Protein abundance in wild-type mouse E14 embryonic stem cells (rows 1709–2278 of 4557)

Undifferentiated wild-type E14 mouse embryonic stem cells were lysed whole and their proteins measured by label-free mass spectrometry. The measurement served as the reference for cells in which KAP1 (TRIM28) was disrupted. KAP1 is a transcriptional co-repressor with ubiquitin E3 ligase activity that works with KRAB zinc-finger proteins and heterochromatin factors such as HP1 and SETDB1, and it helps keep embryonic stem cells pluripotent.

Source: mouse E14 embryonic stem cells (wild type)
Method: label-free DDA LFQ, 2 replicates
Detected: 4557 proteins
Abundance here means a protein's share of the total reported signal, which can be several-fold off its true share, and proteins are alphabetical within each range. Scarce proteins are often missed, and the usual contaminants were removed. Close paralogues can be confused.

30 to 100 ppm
Aamp – Angio-associated migratory cell protein
Acads – Short-chain specific acyl-CoA dehydrogenase, mitochondrial
Acat1 – Acetyl-CoA acetyltransferase, mitochondrial
Acot13 – Acyl-coenzyme A thioesterase 13
Acp6 – Lysophosphatidic acid phosphatase type 6
Actr1b – Beta-centractin
Ada – Adenosine deaminase
Ahsa2 – Activator of 90 kDa heat shock protein ATPase homolog 2
Aip – AH receptor-interacting protein
Akr1b8 – Aldose reductase-related protein 2
Aldh4a1 – Delta-1-pyrroline-5-carboxylate dehydrogenase, mitochondrial
Amt – Aminomethyltransferase, mitochondrial
Anxa4 – Annexin A4
Ap1g1 – AP-1 complex subunit gamma-1
Ap1m1 – AP-1 complex subunit mu-1
Ap3d1 – AP-3 complex subunit delta-1
Armc10 – Armadillo repeat-containing protein 10
Armc8 – Armadillo repeat-containing protein 8
Arpp19 – cAMP-regulated phosphoprotein 19
Aspscr1 – Tether containing UBX domain for GLUT4
Atp1b1 – Sodium/potassium-transporting ATPase subunit beta-1
Atp6v1h – V-type proton ATPase subunit H
Aurkb – Aurora kinase B
Baz2a – Bromodomain adjacent to zinc finger domain protein 2A
Bcar1 – Breast cancer anti-estrogen resistance protein 1
Bcat2 – Branched-chain-amino-acid aminotransferase, mitochondrial
Bckdha – 2-oxoisovalerate dehydrogenase subunit alpha
Bckdhb – 2-oxoisovalerate dehydrogenase subunit beta, mitochondrial
Bod1l – Biorientation of chromosomes in cell division protein 1-like 1
Brd3 – Bromodomain-containing protein 3
Bst2 – Bone marrow stromal antigen 2
Btaf1 – B-TFIID TATA-box binding protein associated factor 1
Bub1b – Mitotic checkpoint serine/threonine-protein kinase BUB1 beta
Bud31 – Protein BUD31 homolog
Camsap3 – Calmodulin-regulated spectrin-associated protein 3
Capn2 – Calpain-2 catalytic subunit
Ccar2 – Cell cycle and apoptosis regulator protein 2
Ccdc25 – Coiled-coil domain-containing protein 25
Cct6b – T-complex protein 1 subunit zeta-2
Cdc23 – Cell division cycle protein 23 homolog
Cdc26 – Anaphase-promoting complex subunit CDC26
Cdc34 – Ubiquitin-conjugating enzyme E2 R1
Cdk9 – Cyclin-dependent kinase 9
Cenpf – Centromere protein F
Cenpv – Centromere protein V
Cep55 – Centrosomal protein of 55 kDa
Cggbp1 – CGG triplet repeat-binding protein 1
Chchd10 – Coiled-coil-helix-coiled-coil-helix domain containing 10
Clasp1 – CLIP-associating protein 1
Colgalt1 – Procollagen galactosyltransferase 1
Cops7a – COP9 signalosome complex subunit 7a
Cpne1 – Copine-1
Cpne3 – Copine-3
Cpox – Oxygen-dependent coproporphyrinogen-III oxidase, mitochondrial
Cpsf1 – Cleavage and polyadenylation specificity factor subunit 1
Cpsf3 – Cleavage and polyadenylation specificity factor subunit 3
Crabp1 – Cellular retinoic acid-binding protein 1
Crip1 – Cysteine-rich protein 1
Crnkl1 – Crooked neck-like protein 1
Csnk1a1 – Casein kinase I isoform alpha
Cstb – Cystatin-B
Ctsl – Procathepsin L
Cwc27 – Spliceosome-associated protein CWC27 homolog
Cyrib – CYFIP-related Rac1 interactor B
D8Ertd738e – Leydig cell tumor 10 kDa protein homolog
Dars2 – Aspartate--tRNA ligase, mitochondrial
Dbn1 – Drebrin
Dbr1 – Lariat debranching enzyme
Ddx41 – Probable ATP-dependent RNA helicase DDX41
Ddx54 – ATP-dependent RNA helicase DDX54
Dhrs7b – Dehydrogenase/reductase SDR family member 7B
Dhtkd1 – 2-oxoadipate dehydrogenase complex component E1
Diexf – Digestive organ expansion factor homolog
Dnaja3 – DnaJ homolog subfamily A member 3, mitochondrial
Dppa4 – Developmental pluripotency-associated protein 4
Dpysl3 – Dihydropyrimidinase-related protein 3
Drg2 – Developmentally-regulated GTP-binding protein 2
Dus3l – tRNA-dihydrouridine(47) synthase
Dynll2 – Dynein light chain 2, cytoplasmic
E2f4 – Transcription factor E2F4
Eefsec – Selenocysteine-specific elongation factor
Efhd2 – EF-hand domain-containing protein D2
Eif1ad – Probable RNA-binding protein EIF1AD
Eif2b5 – Translation initiation factor eIF2B subunit epsilon
Eif2d – Eukaryotic translation initiation factor 2D
Elp3 – Elongator complex protein 3
Eny2 – Transcription and mRNA export factor ENY2
Epha2 – Ephrin type-A receptor 2
Ercc6l – DNA excision repair protein ERCC-6-like
Erlin2 – Erlin-2
Esrrb – Steroid hormone receptor ERR2
Exoc4 – Exocyst complex component 4
Exosc8 – Exosome complex component RRP43
Ezh2 – Histone-lysine N-methyltransferase EZH2
Faf1 – FAS-associated factor 1
Fam25a – Protein FAM25A
Fbxo22 – F-box only protein 22
Fkbp2 – Peptidyl-prolyl cis-trans isomerase FKBP2
Fsaf1 – 40S small subunit processome assembly factor 1
Gabpa – GA-binding protein alpha chain
Gapvd1 – GTPase-activating protein and VPS9 domain-containing protein 1
Gar1 – H/ACA ribonucleoprotein complex subunit 1
Gcsh – Glycine cleavage system H protein, mitochondrial
Gemin4 – Gem (Nuclear organelle) associated protein 4
Gfm2 – Ribosome-releasing factor 2, mitochondrial
Gga2 – ADP-ribosylation factor-binding protein GGA2
Gls – Glutaminase kidney isoform, mitochondrial
Gorasp2 – Golgi reassembly-stacking protein 2
Gpd1l – Glycerol-3-phosphate dehydrogenase 1-like protein
Gsto1 – Glutathione S-transferase omega-1
Gtf2e1 – General transcription factor IIE subunit 1
Gtse1 – G2 and S phase-expressed protein 1
H1f10 – H1 histone family, member X
Hagh – Hydroxyacylglutathione hydrolase, mitochondrial
Herc4 – Probable E3 ubiquitin-protein ligase HERC4
Hexim1 – Protein HEXIM1
Hmgb3 – High mobility group protein B3
Hspa1a – Heat shock 70 kDa protein 1A
Imp4 – U3 small nucleolar ribonucleoprotein protein IMP4
Impdh1 – Inosine-5-monophosphate dehydrogenase
Incenp – Inner centromere protein
Ipo4 – Importin-4
Isy1 – Pre-mRNA-splicing factor ISY1 homolog
Itga6 – Integrin alpha-6
Jup – Junction plakoglobin
Kif23 – Kinesin-like protein KIF23
Knop1 – Lysine-rich nucleolar protein 1
Kpna6 – Importin subunit alpha-7
Las1l – Ribosomal biogenesis protein LAS1L
Lrrc40 – Leucine-rich repeat-containing protein 40
Lsg1 – Large subunit GTPase 1 homolog
Lsm1 – U6 snRNA-associated Sm-like protein LSm1
Lsm14b – Protein LSM14 homolog B
Ltv1 – Protein LTV1 homolog
Maoa – Amine oxidase [flavin-containing] A
Map2k4 – Dual specificity mitogen-activated protein kinase kinase 4
Mapre2 – Microtubule-associated protein RP/EB family member 2
Mcmbp – Mini-chromosome maintenance complex-binding protein
Mdc1 – Mediator of DNA damage checkpoint protein 1
Mia3 – Transport and Golgi organization protein 1 homolog
Mmut – Methylmalonyl-CoA mutase, mitochondrial
Morf4l1 – Mortality factor 4-like protein 1
Mpi – Mannose-6-phosphate isomerase
Mrfap1 – MORF4 family-associated protein 1
Mrpl1 – Large ribosomal subunit protein uL1m
Mrpl11 – Large ribosomal subunit protein uL11m
Mrpl15 – Large ribosomal subunit protein uL15m
Mrpl44 – Large ribosomal subunit protein mL44
Mrpl45 – Large ribosomal subunit protein mL45
Mrpl49 – Large ribosomal subunit protein mL49
Mrps31 – Small ribosomal subunit protein mS31
Mrps35 – Small ribosomal subunit protein mS35
Mrps5 – Small ribosomal subunit protein uS5m
Msto1 – Protein misato homolog 1
Mvd – Diphosphomevalonate decarboxylase
Myl12a – Myosin, light chain 12A, regulatory, non-sarcomeric
Myo1b – Unconventional myosin-Ib
Naa35 – N-alpha-acetyltransferase 35, NatC auxiliary subunit
Ncbp3 – Nuclear cap-binding protein subunit 3
Ndufa12 – NADH dehydrogenase [ubiquinone] 1 alpha subcomplex subunit 12
Ndufa2 – NADH dehydrogenase [ubiquinone] 1 alpha subcomplex subunit 2
Ndufa5 – NADH dehydrogenase [ubiquinone] 1 alpha subcomplex subunit 5
Ndufa6 – NADH dehydrogenase [ubiquinone] 1 alpha subcomplex subunit 6
Ndufs2 – NADH dehydrogenase [ubiquinone] iron-sulfur protein 2, mitochondrial
Ndufs4 – NADH dehydrogenase [ubiquinone] iron-sulfur protein 4, mitochondrial
Ndufs5 – NADH dehydrogenase [ubiquinone] iron-sulfur protein 5
Ndufs6 – NADH dehydrogenase [ubiquinone] iron-sulfur protein 6, mitochondrial
Nif3l1 – NIF3-like protein 1
Nisch – Nischarin
Nmral1 – NmrA-like family domain-containing protein 1
Nmt2 – Glycylpeptide N-tetradecanoyltransferase 2
Nol6 – Nucleolar protein 6
Npc2 – NPC intracellular cholesterol transporter 2
Nploc4 – Nuclear protein localization protein 4 homolog
Nqo1 – NAD(P)H dehydrogenase [quinone] 1
Nsrp1 – Nuclear speckle splicing regulatory protein 1
Nucb1 – Nucleobindin-1
Nup35 – Nucleoporin NUP35
Oga – Protein O-GlcNAcase
Orc2 – Origin recognition complex subunit 2
Orc4 – Origin recognition complex subunit 4
Parn – Poly(A)-specific ribonuclease PARN
Pbdc1 – Protein PBDC1
Pcnt – Pericentrin
Pdcd10 – Programmed cell death protein 10
Pdcd6 – Programmed cell death protein 6
Pdhx – Pyruvate dehydrogenase protein X component, mitochondrial
Pdk1 – [Pyruvate dehydrogenase (acetyl-transferring)] kinase isozyme 1, mitochondrial
Pdk3 – [Pyruvate dehydrogenase (acetyl-transferring)] kinase isozyme 3, mitochondrial
Pex14 – Peroxisomal membrane protein PEX14
Pex19 – Peroxisomal biogenesis factor 19
Pfdn4 – Prefoldin subunit 4
Pgrmc1 – Membrane-associated progesterone receptor component 1
Phf5a – PHD finger-like domain-containing protein 5A
Plekhf2 – Pleckstrin homology domain-containing family F member 2
Pmm1 – Phosphomannomutase 1
Pmpcb – Mitochondrial-processing peptidase subunit beta
Polr1c – DNA-directed RNA polymerases I and III subunit RPAC1
Polr1d – DNA-directed RNA polymerases I and III subunit RPAC2
Polr1g – DNA-directed RNA polymerase I subunit RPA34
Polr2j – DNA-directed RNA polymerase II subunit RPB11
Polr2l – DNA-directed RNA polymerases I, II, and III subunit RPABC5
Ppig – Peptidyl-prolyl cis-trans isomerase G
Ppm1b – Protein phosphatase 1B
Ppme1 – Protein phosphatase methylesterase 1
Ppp2r5c – Serine/threonine-protein phosphatase 2A 56 kDa regulatory subunit gamma isoform
Ppp6c – Serine/threonine-protein phosphatase 6 catalytic subunit
Prim1 – DNA primase small subunit
Prim2 – DNA primase large subunit
Prmt3 – Protein arginine N-methyltransferase 3
Prmt7 – Protein arginine N-methyltransferase 7
Prpf38a – Pre-mRNA-splicing factor 38A
Prrc2a – Protein PRRC2A
Psmd10 – 26S proteasome non-ATPase regulatory subunit 10
Ptgr1 – Prostaglandin reductase 1
Ptpn2 – Tyrosine-protein phosphatase non-receptor type 2
Ptpn23 – Tyrosine-protein phosphatase non-receptor type 23
Pus1 – Pseudouridylate synthase 1 homolog
Rab10 – Ras-related protein Rab-10
Rad21 – Double-strand-break repair protein rad21 homolog
Raver1 – Ribonucleoprotein PTB-binding 1
Rbfox2 – RNA binding protein fox-1 homolog 2
Rcor2 – REST corepressor 2
Rex2 – Reduced expression 2
Rfc4 – Replication factor C subunit 4
Rida – 2-iminobutanoate/2-iminopropanoate deaminase
Riok1 – Serine/threonine-protein kinase RIO1
Rnaseh2a – Ribonuclease H2 subunit A
Rpa2 – Replication protein A 32 kDa subunit
Rpp30 – Ribonuclease P protein subunit p30
Rrp1 – Ribosomal RNA processing protein 1 homolog A
Rrp15 – RRP15-like protein
Sap30bp – SAP30-binding protein
Sbno1 – Protein strawberry notch homolog 1
Scaf11 – SR-related CTD-associated factor 11
Scfd1 – Sec1 family domain-containing protein 1
Sec24c – SEC24 homolog C, COPII coat complex component
Sec63 – Translocation protein SEC63 homolog
Slk – STE20-like serine/threonine-protein kinase
Smek1 – Serine/threonine-protein phosphatase 4 regulatory subunit 3A
Smpd4 – Sphingomyelin phosphodiesterase 4
Snf8 – Vacuolar-sorting protein SNF8
Snrpf – Small nuclear ribonucleoprotein F
Snrpg – Small nuclear ribonucleoprotein G
Snx1 – Sorting nexin-1
Snx3 – Sorting nexin-3
Spc24 – Kinetochore protein Spc24
Spc25 – Kinetochore protein Spc25
Spdl1 – Protein Spindly
Srprb – Signal recognition particle receptor subunit beta
Ssu72 – RNA polymerase II subunit A C-terminal domain phosphatase SSU72
Strbp – Spermatid perinuclear RNA-binding protein
Sugp1 – SURP and G-patch domain-containing protein 1
Supv3l1 – ATP-dependent RNA helicase SUPV3L1, mitochondrial
Surf6 – Surfeit locus protein 6
Tacc3 – Transforming acidic coiled-coil-containing protein 3
Thoc1 – THO complex subunit 1
Thumpd3 – tRNA (guanine(6)-N(2))-methyltransferase THUMP3
Timm9 – Mitochondrial import inner membrane translocase subunit Tim9
Tmtc3 – Transmembrane and TPR repeat-containing protein 3
Tnpo2 – Transportin-2
Tnpo3 – Transportin-3
Tra2a – Transformer-2 protein homolog alpha
Trim24 – Transcription intermediary factor 1-alpha
Trim71 – E3 ubiquitin-protein ligase TRIM71
Trip10 – Cdc42-interacting protein 4
Trip13 – Pachytene checkpoint protein 2 homolog
Trmt10c – tRNA methyltransferase 10 homolog C
Trmt1l – TRMT1-like protein
Tsnax – Translin-associated protein X
Ttf2 – Transcription termination factor 2
Ttk – Dual specificity protein kinase TTK
Ttll12 – Tubulin--tyrosine ligase-like protein 12
Txn2 – Thioredoxin, mitochondrial
Ube2g1 – Ubiquitin-conjugating enzyme E2 G1
Ube2m – NEDD8-conjugating enzyme Ubc12
Ube3a – Ubiquitin-protein ligase E3A
Ubqln2 – Ubiquilin-2
Ubxn1 – UBX domain-containing protein 1
Ugdh – UDP-glucose 6-dehydrogenase
Unc45a – Protein unc-45 homolog A
Usp36 – Ubiquitin carboxyl-terminal hydrolase 36
Utp3 – Something about silencing protein 10
Vamp3 – Vesicle-associated membrane protein 3
Vps26a – Vacuolar protein sorting-associated protein 26A
Vps36 – Vacuolar protein-sorting-associated protein 36
Washc2 – WASH complex subunit 2
Wbp2 – WW domain-binding protein 2
Wdr33 – pre-mRNA 3' end processing protein WDR33
Wdr46 – WD repeat-containing protein 46
Wdr48 – WD repeat-containing protein 48
Wdr74 – WD repeat-containing protein 74
Wdr77 – Methylosome protein WDR77
Wnk1 – Serine/threonine-protein kinase WNK1
Wtap – Pre-mRNA-splicing regulator WTAP
Xab2 – Pre-mRNA-splicing factor SYF1
Xpo5 – Exportin-5
Xpot – Exportin-T
Xrcc1 – DNA repair protein XRCC1
Yes1 – Tyrosine-protein kinase Yes
Ylpm1 – YLP motif-containing protein 1
Yme1l1 – ATP-dependent zinc metalloprotease YME1L1
Ythdf1 – YTH domain-containing family protein 1
Zdbf2 – DBF4-type zinc finger-containing protein 2 homolog
Zfp326 – DBIRD complex subunit ZNF326
Zfr – Zinc finger RNA-binding protein
Zmym4 – Zinc finger MYM-type protein 4
Znf512 – Zinc finger protein 512
Znhit6 – Box C/D snoRNA protein 1
Znrd2 – Protein ZNRD2

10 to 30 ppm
0610037L13Rik – UPF0587 protein C1orf123 homolog
Abcc4 – ATP-binding cassette, sub-family C (CFTR/MRP), member 4
Abi1 – Abl interactor 1
Acaa1a – 3-ketoacyl-CoA thiolase A, peroxisomal
Acaa2 – 3-ketoacyl-CoA thiolase, mitochondrial
Acot1 – Acyl-coenzyme A thioesterase 1
Acot8 – Acyl-coenzyme A thioesterase 8
Acsl3 – Fatty acid CoA ligase Acsl3
Actn3 – Alpha-actinin-3
Aen – Apoptosis-enhancing nuclease
Afg3l1 – Mitochondrial inner membrane m-AAA protease component AFG3L1
Ago2 – Protein argonaute-2
Agps – Alkyldihydroxyacetonephosphate synthase, peroxisomal
Ahcyl1 – S-adenosylhomocysteine hydrolase-like protein 1
Ahnak2
Anapc5 – Anaphase-promoting complex subunit 5
Ap2a1 – AP-2 complex subunit alpha-1
Ap3m1 – AP-3 complex subunit mu-1
Apool – MICOS complex subunit Mic27
Arf6 – ADP-ribosylation factor 6
Arfgap1 – ADP-ribosylation factor GTPase-activating protein 1
Arfip1 – Arfaptin-1
Arhgef7 – Rho guanine nucleotide exchange factor 7
Arl6 – ADP-ribosylation factor-like protein 6
Arpc1a – Actin-related protein 2/3 complex subunit 1A
Arpc5l – Actin-related protein 2/3 complex subunit 5-like protein
Ascc3 – Activating signal cointegrator 1 complex subunit 3
Asrgl1 – Isoaspartyl peptidase/L-asparaginase
Atf7ip – Activating transcription factor 7-interacting protein 1
Atl2 – Atlastin-2
Atp13a1 – Endoplasmic reticulum transmembrane helix translocase
Atp1b3 – Sodium/potassium-transporting ATPase subunit beta-3
Bcam – Basal cell adhesion molecule
Bdh1 – D-beta-hydroxybutyrate dehydrogenase, mitochondrial
Carhsp1 – Calcium-regulated heat stable protein 1
Carm1 – Histone-arginine methyltransferase CARM1
Carnmt1 – Carnosine N-methyltransferase
Cc2d1b – Coiled-coil and C2 domain-containing protein 1B
Ccdc43 – Coiled-coil domain-containing protein 43
Cdc27 – Cell division cycle protein 27 homolog
Cdk7 – Cyclin-dependent kinase 7
Cdkn2aip – CDKN2A-interacting protein
Cenpe – Kinesin-like protein
Cep43 – Centrosomal protein 43
Cfl2 – Cofilin-2
Chd8 – Chromodomain-helicase-DNA-binding protein 8
Chmp5 – Charged multivesicular body protein 5
Cks1b – Cyclin-dependent kinases regulatory subunit 1
Clasp2 – CLIP-associating protein 2
Cnot10 – CCR4-NOT transcription complex subunit 10
Coa7 – Cytochrome c oxidase assembly factor 7
Cpsf4 – Cleavage and polyadenylation specificity factor subunit 4
Crlf3 – Cytokine receptor-like factor 3
Cryz – Quinone oxidoreductase
Csnk1e – Casein kinase I isoform epsilon
Dag1 – Dystroglycan 1
Dbt – Lipoamide acyltransferase component of branched-chain alpha-keto acid dehydrogenase complex, mitochondrial
Dctd – Deoxycytidylate deaminase
Ddx50 – ATP-dependent RNA helicase DDX50
Ddx51 – ATP-dependent RNA helicase DDX51
Degs1 – Sphingolipid delta(4)-desaturase DES1
Dhrs4 – Dehydrogenase/reductase SDR family member 4
Dpf2 – Zinc finger protein ubi-d4
Dr1 – Protein Dr1
Dvl2 – Segment polarity protein dishevelled homolog DVL-2
Ect2 – Protein ECT2
Edc3 – Enhancer of mRNA-decapping protein 3
Efl1 – Elongation factor-like GTPase 1
Ehd4 – EH domain-containing protein 4
Eif1a – Eukaryotic translation initiation factor 1A
Eif4e2 – Eukaryotic translation initiation factor 4E type 2
Elavl2 – ELAV-like protein
Erp44 – Endoplasmic reticulum resident protein 44
Etl4 – Sickle tail protein
Ewsr1 – RNA-binding protein EWS
Fam98a – Protein FAM98A
Fbxo15 – F-box only protein 15
Fis1 – Mitochondrial fission 1 protein
Fkbp9 – Peptidyl-prolyl cis-trans isomerase FKBP9
Flot2 – Flotillin-2
Fn1 – Fibronectin
Fto – Alpha-ketoglutarate-dependent dioxygenase FTO
Gab1 – GRB2-associated-binding protein 1
Gatd3 – Glutamine amidotransferase-like class 1 domain-containing protein 3, mitochondrial
Gcc2 – GRIP and coiled-coil domain-containing protein 2
Gm20671 – Phosphatidylserine decarboxylase proenzyme
Gmfb – Glia maturation factor beta
Gnai3 – Guanine nucleotide-binding protein G(i) subunit alpha-3
Gng2 – Guanine nucleotide-binding protein G(I)/G(S)/G(O) subunit gamma-2
Gpx4 – Phospholipid hydroperoxide glutathione peroxidase GPX4
Hbs1l – HBS1-like protein
Helb – DNA helicase B
Hmces – Abasic site processing protein HMCES
Hmgcl – Hydroxymethylglutaryl-CoA lyase, mitochondrial
Hnrnph2 – Heterogeneous nuclear ribonucleoprotein H2
Htatsf1 – 17S U2 SnRNP complex component HTATSF1
Imp3 – U3 small nucleolar ribonucleoprotein protein IMP3
Ing5 – Inhibitor of growth protein 5
Ints11 – Integrator complex subunit 11
Ipo11 – Importin-11
Ipo9 – Importin-9
Isg20l2 – Interferon-stimulated 20 kDa exonuclease-like 2
Iws1 – Protein IWS1 homolog
Jade1 – Protein Jade-1
Jmjd6 – Bifunctional arginine demethylase and lysyl-hydroxylase JMJD6
Kdm5b – Lysine-specific demethylase 5B
Kif13b – Kinesin-like protein
Kifc1 – Kinesin-like protein KIFC1
Lcmt1 – Leucine carboxyl methyltransferase 1
Leo1 – RNA polymerase-associated protein LEO1
Lgals3 – Galectin
Lias – Lipoyl synthase, mitochondrial
Lrp2 – Low-density lipoprotein receptor-related protein 2
Lrrfip1 – Leucine-rich repeat flightless-interacting protein 1
LRWD1 – Leucine-rich repeat and WD repeat-containing protein 1
Lsm3 – U6 snRNA-associated Sm-like protein LSm3
Lsm6 – U6 snRNA-associated Sm-like protein LSm6
Lsm8 – U6 snRNA-associated Sm-like protein LSm8
Luzp1 – Leucine zipper protein 1
Map1lc3b – Microtubule-associated protein 1 light chain 3 beta
Map1s – Microtubule-associated protein 1S
Map2k7 – Dual specificity mitogen-activated protein kinase kinase 7
Map4k4 – Mitogen-activated protein kinase kinase kinase kinase 4
Max – Protein max
Mccc2 – Methylcrotonoyl-CoA carboxylase beta chain, mitochondrial
Med1 – Mediator of RNA polymerase II transcription subunit 1
Med17 – Mediator of RNA polymerase II transcription subunit 17
Mnat1 – CDK-activating kinase assembly factor MAT1
Mpst – 3-mercaptopyruvate sulfurtransferase
Mri1 – Methylthioribose-1-phosphate isomerase
Mrpl24 – Large ribosomal subunit protein uL24m
Mrpl33 – Large ribosomal subunit protein bL33m
Mrpl39 – Large ribosomal subunit protein mL39
Mrpl41 – Large ribosomal subunit protein mL41
Mrpl46 – Large ribosomal subunit protein mL46
Mrpl50 – Large ribosomal subunit protein mL50
Mrps26 – Small ribosomal subunit protein mS26
Mrps27 – Small ribosomal subunit protein mS27
Msi2 – RNA-binding protein Musashi homolog 2
Mtf2 – Metal-response element-binding transcription factor 2
Naa20 – N-alpha-acetyltransferase 20
Napg – Gamma-soluble NSF attachment protein
Ndc80 – Kinetochore protein NDC80 homolog
Ndufaf2 – NADH dehydrogenase [ubiquinone] 1 alpha subcomplex assembly factor 2
Ndufb10 – NADH dehydrogenase [ubiquinone] 1 beta subcomplex subunit 10
Ndufb5 – NADH dehydrogenase [ubiquinone] 1 beta subcomplex subunit 5, mitochondrial
Ndufc2 – NADH dehydrogenase [ubiquinone] 1 subunit C2
Ndufv2 – NADH dehydrogenase [ubiquinone] flavoprotein 2, mitochondrial
Nelfa – Negative elongation factor A
Nfyb – Nuclear transcription factor Y subunit beta
Niban2 – Protein Niban 2
Nol9 – Polynucleotide 5'-hydroxyl-kinase NOL9
Nomo1 – BOS complex subunit NOMO1
Nop16 – Nucleolar protein 16
Nosip – Nitric oxide synthase-interacting protein
Nsd1 – Histone-lysine N-methyltransferase
Nt5c3b – 7-methylguanosine phosphate-specific 5'-nucleotidase
Nucks1 – Nuclear ubiquitous casein and cyclin-dependent kinase substrate 1
Nudt4 – Diphosphoinositol polyphosphate phosphohydrolase 2
Nudt9 – ADP-ribose pyrophosphatase, mitochondrial
Nup160 – Nuclear pore complex protein Nup160
Nusap1 – Nucleolar and spindle-associated protein 1
Orc1 – Origin recognition complex subunit 1
Orc3 – Origin recognition complex subunit 3
Osgep – tRNA N6-adenosine threonylcarbamoyltransferase
Ostf1 – Osteoclast-stimulating factor 1
P4ha1 – Prolyl 4-hydroxylase subunit alpha-1
Pafah1b3 – Platelet-activating factor acetylhydrolase IB subunit alpha1
Pals2 – Protein PALS2
Parp2 – Poly [ADP-ribose] polymerase 2
Pawr – PRKC apoptosis WT1 regulator protein
Pcyox1 – Prenylcysteine oxidase 1
Pdxdc1 – Pyridoxal-dependent decarboxylase domain-containing protein 1
Pecam1 – Platelet endothelial cell adhesion molecule
Pelp1 – Proline-, glutamic acid- and leucine-rich protein 1
Pfkm – ATP-dependent 6-phosphofructokinase, muscle type
Pgm1 – Phosphoglucomutase-1
Pgm2 – Phosphopentomutase
Pgm3 – Phosphoacetylglucosamine mutase
Pgp – Glycerol-3-phosphate phosphatase
Phpt1 – 14 kDa phosphohistidine phosphatase
Picalm – Phosphatidylinositol-binding clathrin assembly protein
Pin4 – Peptidyl-prolyl cis-trans isomerase NIMA-interacting 4
Plcb3 – 1-phosphatidylinositol 4,5-bisphosphate phosphodiesterase beta-3
Pls1 – Plastin-1
Pmpca – Mitochondrial-processing peptidase subunit alpha
Pold1 – DNA polymerase delta catalytic subunit
Pold3 – DNA polymerase delta subunit 3
Polr1e – DNA-directed RNA polymerase I subunit RPA49
Polr2g – DNA-directed RNA polymerase II subunit RPB7
Pou5f1 – POU domain, class 5, transcription factor 1
Ppif – Peptidyl-prolyl cis-trans isomerase F, mitochondrial
Ppil3 – Peptidyl-prolyl cis-trans isomerase-like 3
Ppm1a – Protein phosphatase 1A
Ppp1r10 – Serine/threonine-protein phosphatase 1 regulatory subunit 10
Ppp1r8 – Nuclear inhibitor of protein phosphatase 1
Ppp2ca – Serine/threonine-protein phosphatase 2A catalytic subunit alpha isoform
Prc1 – Protein regulator of cytokinesis 1
Ptbp2 – Polypyrimidine tract-binding protein 2
Ptpn1 – Tyrosine-protein phosphatase non-receptor type 1
Pum1 – Pumilio homolog 1
Pycr3 – Pyrroline-5-carboxylate reductase 3
Qrich1 – Glutamine-rich protein 1
Rab11fip1 – Rab11 family-interacting protein 1
Rab3gap1 – Rab3 GTPase-activating protein catalytic subunit
Rab8a – Ras-related protein Rab-8A
Rap2c – Ras-related protein Rap-2c
Rbbp6 – E3 ubiquitin-protein ligase RBBP6
Rbm6 – RNA binding motif protein 6
Rbx1 – E3 ubiquitin-protein ligase RBX1
Rhpn2 – Rhophilin-2
Ric8a – Chaperone Ric-8A
Rpl37 – Large ribosomal subunit protein eL37
Rras2 – Ras-related protein R-Ras2
Rsrc2 – Arginine/serine-rich coiled-coil protein 2
RtcA – RNA 3'-terminal phosphate cyclase
Sall1 – Sal-like protein 1
Sap130 – Histone deacetylase complex subunit SAP130
Sap30 – Histone deacetylase complex subunit SAP30
Scrib – Protein scribble homolog
Sdf2 – Stromal cell-derived factor 2
Sec23b – Protein transport protein Sec23B
Septin1 – Septin-1
Ska3 – SKA complex subunit 3
Slc25a11 – Mitochondrial 2-oxoglutarate/malate carrier protein
Slu7 – Pre-mRNA-splicing factor SLU7
Snap47 – Synaptosomal-associated protein 47
Snx6 – Sorting nexin-6
Sparc – SPARC
Spcs2 – Signal peptidase complex subunit 2
Sqstm1 – Sequestosome-1
Stk26 – Serine/threonine-protein kinase 26
Stk4 – Serine/threonine-protein kinase 4
Stub1 – E3 ubiquitin-protein ligase CHIP
Stxbp2 – Syntaxin-binding protein 2
Tcea3 – Transcription elongation factor A protein 3
Tgs1 – Trimethylguanosine synthase
Thoc3 – THO complex subunit 3
Thoc5 – THO complex subunit 5 homolog
Thoc7 – THO complex subunit 7 homolog
Timm8b – Mitochondrial import inner membrane translocase subunit Tim8 B
Tlk2 – Serine/threonine-protein kinase tousled-like 2
Tma7 – Translation machinery-associated protein 7
Tmem214 – Transmembrane protein 214
Top3b – DNA topoisomerase 3-beta-1
Tppp3 – Tubulin polymerization-promoting protein family member 3
Trmt112 – Multifunctional methyltransferase subunit TRM112-like protein
Tst – Thiosulfate sulfurtransferase
Tubg1 – Tubulin gamma-1 chain
Uba5 – Ubiquitin-like modifier-activating enzyme 5
Ube2s – Ubiquitin-conjugating enzyme E2 S
Ubl4a – Ubiquitin-like protein 4A
Ubl7 – Ubiquitin-like protein 7
Ublcp1 – Ubiquitin-like domain-containing CTD phosphatase 1
Ubqln4 – Ubiquilin-4
Ufc1 – Ubiquitin-fold modifier-conjugating enzyme 1
Ufd1 – Ubiquitin recognition factor in ER-associated degradation protein 1
Urb1 – Nucleolar pre-ribosomal-associated protein 1
Usp8 – Ubiquitin carboxyl-terminal hydrolase
Zw10 – Centromere/kinetochore protein zw10 homolog